Title: Urinary proteins of Abcb1a knockout and wild-type mice [1-318 of 637]

Urine was collected from mice lacking the Abcb1a efflux transporter (P-glycoprotein) and from wild-type mice. The mice were fed either a casein-based diet or a red-meat-rich diet. Abcb1a-deficient mice develop spontaneous colitis, and urine was analysed as a non-invasive readout of systemic changes. All groups are combined here. Proteins were precipitated from the urine before digestion.

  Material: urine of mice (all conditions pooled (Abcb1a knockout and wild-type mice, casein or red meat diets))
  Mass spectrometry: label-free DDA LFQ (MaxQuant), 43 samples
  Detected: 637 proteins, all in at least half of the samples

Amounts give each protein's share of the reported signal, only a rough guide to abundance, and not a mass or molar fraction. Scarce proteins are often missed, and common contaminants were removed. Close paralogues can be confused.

  Alb; 18%
  Umod; 11%
  Cfd; 6.1%
  Mep1a; 5.2%
  Klk1; 5.2%
  Mup2; 4.2%
  Ambp; 3.9%
  Egf; 3.7%
  Napsa; 3%
  Lrp2; 2.7%
  Mup3; 2%
  Ptgds; 1.7%
  Glycam1; 1.7%
  Hp; 1.7%, detected in 42 of 43
  Tf; 1.4%
  Dnase1; 0.82%
  Gm2a; 0.76%
  Plau; 0.69%
  Kng2; 0.66%
  Cdh1; 0.66%
  Pdzk1; 0.61%
  Cubn; 0.59%
  Cfb; 0.54%
  Amy2a5; 0.54%
  Lrg1; 0.46%
  Clu; 0.45%
  Fn1; 0.43%
  Serpina1c/Serpina1a; 0.43%
  Prss8; 0.42%
  Anpep; 0.41%
  Ace; 0.4%
  Orm1; 0.39%
  Gaa; 0.38%
  Lyve1; 0.38%
  Mep1b; 0.37%
  Hamp2; 0.37%
  Lgals3bp; 0.31%
  Ctbs; 0.3%
  Pigr; 0.28%
  F2; 0.28%
  Nherf1; 0.26%
  Hpx; 0.25%
  Naglu; 0.25%
  Igfbp7; 0.24%
  Serpina3k; 0.23%
  Asah1; 0.23%
  Ctsa; 0.22%
  Vdac1; 0.22%
  Atp1a1; 0.2%
  Ear3; 0.2%
  Mup14; 0.19%
  H2-Ab1; 0.19%, detected in 31 of 43
  Sod3; 0.18%
  Retnla; 0.18%
  Igha; 0.18%, detected in 38 of 43
  Ttr; 0.17%
  Ces1c; 0.17%
  Spp1; 0.17%
  Retnlg; 0.16%
  Acta1/Actc1/Actg2/…; 0.16%
  Dpp7; 0.15%
  Cd44; 0.14%
  Serpina1b; 0.14%
  Jchain; 0.14%, detected in 35 of 43
  Apod; 0.14%
  Ly6a; 0.14%
  Ldhb; 0.14%
  Ighg1; 0.13%
  Mup5; 0.13%
  Cst3; 0.13%
  Ezr; 0.13%
  Igkc; 0.13%
  Dpp4; 0.12%
  Lyz2; 0.12%, detected in 40 of 43
  Rad51; 0.12%, detected in 29 of 43
  Ctse; 0.11%
  Cp; 0.11%
  Psap; 0.11%
  Prcp; 0.11%
  Vil1; 0.11%
  Lcn2; 0.11%, detected in 42 of 43
  Pcolce; 0.11%
  Ctsb; 0.11%
  Mme; 0.1%
  Rida; 0.097%
  Plg; 0.097%
  Tmem256; 0.095%
  Lcn11; 0.094%
  Nucb1; 0.094%
  Dsc2; 0.089%
  Sod1; 0.089%
  Ggt1; 0.088%
  H2-Q10; 0.088%
  Folr1; 0.088%
  Aldob; 0.086%
  Ahsg; 0.084%
  Hexb; 0.082%
  Uba52/Rps27a/Ubb; 0.082%
  Cbr1; 0.08%
  Ctsz; 0.079%
  Efemp1; 0.079%
  Nid1; 0.077%
  Enpep; 0.077%
  Mup20; 0.075%
  Eno1; 0.074%
  Apoh; 0.073%
  Lamp2; 0.073%
  Obp2a; 0.073%
  Rnaset2b; 0.072%
  Gpm6a; 0.069%
  Mdh1; 0.066%
  Enpp2; 0.064%, detected in 42 of 43
  Ctsd; 0.063%
  Qsox1; 0.063%
  Sectm1a; 0.062%
  Apoa1; 0.06%, detected in 42 of 43
  Ly86; 0.06%
  Susd2; 0.059%
  Atox1; 0.059%, detected in 40 of 43
  A1bg; 0.059%, detected in 41 of 43
  Glb1; 0.057%, detected in 42 of 43
  Ifnar2; 0.055%
  Fbp1; 0.054%
  Cpq; 0.054%
  Akr1a1; 0.053%, detected in 42 of 43
  Slc3a1; 0.053%
  Siae; 0.052%
  Prdx1; 0.051%
  F11r; 0.05%, detected in 42 of 43
  Wfdc15b; 0.05%
  Eef1a1/Eef1a2; 0.05%
  Acy3; 0.05%
  Btd; 0.048%
  Pi16; 0.048%
  AI182371; 0.048%, detected in 42 of 43
  Acy1; 0.046%
  Atp1b1; 0.046%
  Prdx5; 0.045%
  Slc6a18; 0.045%
  H2-Aa; 0.045%, detected in 25 of 43
  Pgk1; 0.045%
  Ndrg1; 0.045%
  H4c1; 0.045%, detected in 42 of 43
  Anxa4; 0.044%
  Man2b2; 0.044%
  Slc5a2; 0.044%, detected in 41 of 43
  Mup21; 0.043%, detected in 42 of 43
  Ftl1; 0.042%
  Vnn1; 0.042%
  Fcgbp; 0.042%
  Nptn; 0.042%
  Tpp1; 0.041%, detected in 42 of 43
  Cd48; 0.041%
  Galc; 0.041%
  Ca1; 0.04%
  Anxa11; 0.04%
  Psca; 0.039%
  Abcg2; 0.039%
  Slc22a19; 0.038%, detected in 41 of 43
  Ces1b; 0.038%
  Hspa8; 0.037%
  Gas6; 0.037%
  Txn; 0.037%
  Atp6v1a; 0.036%
  Slc23a1; 0.035%
  Slc22a12; 0.034%
  Tpi1; 0.033%, detected in 42 of 43
  Cdhr5; 0.032%
  Orm2; 0.031%, detected in 32 of 43
  Treh; 0.031%, detected in 42 of 43
  Obp1b; 0.03%, detected in 37 of 43
  Tff1; 0.03%
  Rpap1; 0.03%, detected in 28 of 43
  Nhlrc3; 0.03%, detected in 42 of 43
  Fth1; 0.029%
  Chia; 0.029%, detected in 42 of 43
  Gpx3; 0.029%, detected in 42 of 43
  Scgb1c1; 0.028%, detected in 34 of 43
  Aqp1; 0.028%, detected in 41 of 43
  Hgfac; 0.028%
  Nutf2; 0.027%
  Lamp1; 0.027%, detected in 41 of 43
  Ifi30; 0.026%, detected in 42 of 43
  Cst6; 0.026%
  Gstm1; 0.026%, detected in 42 of 43
  Dlst; 0.025%
  Slc25a3; 0.025%, detected in 42 of 43
  Axl; 0.025%, detected in 42 of 43
  Prtn3; 0.025%, detected in 27 of 43
  Anxa6; 0.025%, detected in 41 of 43
  Idh1; 0.025%
  Rdx; 0.025%, detected in 42 of 43
  Apoe; 0.025%
  Flna; 0.025%, detected in 42 of 43
  Retnlb; 0.025%, detected in 31 of 43
  C3; 0.025%
  Atp5f1b; 0.024%
  Ass1; 0.024%
  Q91V76, Ester hydrolase C11orf54 homolog; 0.023%
  Phpt1; 0.023%, detected in 42 of 43
  Ly6d; 0.023%, detected in 38 of 43
  Icam1; 0.023%
  Atp5f1a; 0.023%, detected in 42 of 43
  Ldha; 0.023%, detected in 42 of 43
  Podxl; 0.023%, detected in 42 of 43
  Clic1; 0.022%
  Asah2; 0.022%
  Amy1; 0.022%, detected in 41 of 43
  Clic4; 0.022%, detected in 38 of 43
  Sord; 0.022%
  Mfge8; 0.021%, detected in 42 of 43
  Col12a1; 0.021%, detected in 39 of 43
  Ppia; 0.021%
  Cdh2; 0.021%
  Ctso; 0.021%
  Pdzk1ip1; 0.021%, detected in 42 of 43
  Slc6a19; 0.021%, detected in 42 of 43
  Aco2; 0.02%, detected in 39 of 43
  Vdac2; 0.02%, detected in 42 of 43
  Aldh8a1; 0.02%, detected in 28 of 43
  Pdcd6; 0.019%, detected in 41 of 43
  Afm; 0.019%, detected in 41 of 43
  Slc5a10; 0.019%, detected in 41 of 43
  Camp; 0.018%, detected in 35 of 43
  Sh3bgrl3; 0.018%, detected in 36 of 43
  Gpc4; 0.018%
  P01645, Ig kappa chain V-V region HP 93G7; 0.018%, detected in 28 of 43
  Esam; 0.018%
  Igkv5-48; 0.018%, detected in 37 of 43
  Acadm; 0.018%
  Btnl10; 0.018%
  Ahnak; 0.018%, detected in 39 of 43
  Nectin2; 0.018%
  Pgam1; 0.017%, detected in 42 of 43
  Ca2; 0.017%
  Msn; 0.017%, detected in 41 of 43
  Arhgdia; 0.017%, detected in 42 of 43
  Cadm4; 0.017%, detected in 42 of 43
  Igkv17-127; 0.016%, detected in 34 of 43
  Grn; 0.016%, detected in 39 of 43
  Pebp1; 0.016%, detected in 36 of 43
  Cdh13; 0.016%
  Smpdl3a; 0.016%, detected in 38 of 43
  Slc12a1; 0.015%, detected in 41 of 43
  S100a9; 0.015%, detected in 40 of 43
  5430402E10Rik; 0.015%, detected in 38 of 43
  Plxdc2; 0.015%, detected in 42 of 43
  Gpx1; 0.015%, detected in 42 of 43
  Thnsl2; 0.015%, detected in 27 of 43
  Pacsin2; 0.015%, detected in 39 of 43
  Ighg3; 0.015%, detected in 42 of 43
  Aadat; 0.014%, detected in 40 of 43
  Dbi; 0.014%, detected in 42 of 43
  Pgm1; 0.014%, detected in 40 of 43
  Rac1/Rac2/Rac3; 0.014%, detected in 42 of 43
  Cfi; 0.014%
  Cltrn; 0.014%, detected in 38 of 43
  Fstl3; 0.014%
  Gns; 0.014%, detected in 42 of 43
  Fah; 0.014%, detected in 39 of 43
  Abhd14b; 0.014%, detected in 41 of 43
  Ehd1; 0.014%, detected in 42 of 43
  Cryz; 0.014%, detected in 41 of 43
  Ppt2; 0.014%, detected in 41 of 43
  Selenbp1/Selenbp2; 0.013%, detected in 42 of 43
  Gna11; 0.013%, detected in 34 of 43
  Anxa5; 0.013%
  Igkv9-124; 0.013%, detected in 23 of 43
  Hspg2; 0.013%, detected in 42 of 43
  Slco1a6; 0.013%, detected in 33 of 43
  Cfl1; 0.013%, detected in 41 of 43
  Cdh11; 0.013%, detected in 41 of 43
  Abca13; 0.013%, detected in 37 of 43
  Nme2; 0.013%, detected in 42 of 43
  Il18bp; 0.013%, detected in 37 of 43
  Igkv4-55; 0.013%, detected in 36 of 43
  Pld3; 0.013%, detected in 40 of 43
  Gsn; 0.013%
  Prom1; 0.013%, detected in 41 of 43
  Glg1; 0.013%, detected in 41 of 43
  Ywhaz; 0.013%
  Esd; 0.012%, detected in 42 of 43
  Slc6a20b/Slc6a20a; 0.012%, detected in 37 of 43
  Pdcd6ip; 0.012%, detected in 41 of 43
  Nid2; 0.012%, detected in 38 of 43
  Ctsc; 0.012%, detected in 40 of 43
  Pros1; 0.012%, detected in 41 of 43
  Dmbt1; 0.012%, detected in 27 of 43
  Plbd2; 0.012%, detected in 41 of 43
  Pla2g7; 0.012%, detected in 40 of 43
  Icoslg; 0.012%
  Gas1; 0.012%, detected in 42 of 43
  Glrx; 0.012%, detected in 39 of 43
  Glb1l; 0.012%, detected in 40 of 43
  Il1rap; 0.012%
  Slc22a7; 0.012%, detected in 36 of 43
  Slc22a13; 0.012%, detected in 40 of 43
  Il4r; 0.012%, detected in 42 of 43
  Sult1d1; 0.011%, detected in 38 of 43
  Scgb1a1; 0.011%, detected in 38 of 43
  Mdh2; 0.011%, detected in 40 of 43
  Gprc5c; 0.011%, detected in 42 of 43
  Cotl1; 0.011%, detected in 37 of 43
  Hbb-b1; 0.011%, detected in 29 of 43
  Scpep1; 0.011%, detected in 38 of 43
  Ighg/Ighg2a; 0.011%, detected in 28 of 43
  Ddt; 0.011%, detected in 38 of 43
  Obp1a; 0.01%, detected in 36 of 43
  Vtn; 0.01%, detected in 38 of 43
  Spp2; 0.01%, detected in 30 of 43
  Pter; 0.01%, detected in 41 of 43
  Cdc42; 0.01%, detected in 35 of 43
  Sgsh; 0.01%, detected in 40 of 43
  Ccdc88a; 0.01%, detected in 33 of 43
  Aldoa; 0.01%, detected in 42 of 43
  Cycs; 0.01%, detected in 42 of 43
  Tgtp1; 0.01%, detected in 34 of 43
  Myo7b; 0.01%, detected in 40 of 43

Albumin and uromodulin lead the list. Major urinary proteins, the pheromone-carrying lipocalins typical of mouse urine, are also prominent. Kidney proximal tubule brush-border proteins such as meprin A, megalin (Lrp2), cubilin and aminopeptidase N are also prominent, consistent with shedding from the renal tubule.